Targeted anionic compatible solutes in the Antarctic sea-ice diatom Navicula cf. perminuta grown at −1 °C

Axenic cultures of the Antarctic sea-ice diatom Navicula cf. perminuta were grown at −1 °C and salinity 31 in artificial seawater under saturating light. Cells were harvested on filters during exponential growth. A targeted panel of small polar compounds, including sulfonates, sugars and amino-acid derivatives, was measured to estimate the relative composition of the anion pool. Many of these compounds act as compatible solutes, which cells accumulate to balance osmotic stress and protect against cold.

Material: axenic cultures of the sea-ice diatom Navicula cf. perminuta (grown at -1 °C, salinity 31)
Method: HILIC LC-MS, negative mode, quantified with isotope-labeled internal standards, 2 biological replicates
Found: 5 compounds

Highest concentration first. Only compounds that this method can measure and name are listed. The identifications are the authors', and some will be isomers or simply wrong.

1. 2,3-Dihydroxypropane-1-sulfonate
2. Cysteic acid
3. Pyroglutamic acid
4. Trehalose
5. Sulfolactic acid

The sulfonate 2,3-dihydroxypropane-1-sulfonate (DHPS) ranks far above the other anions, followed by cysteic acid. Both are sulfur-containing compounds and may serve as osmolytes and as sulfur sources for bacteria.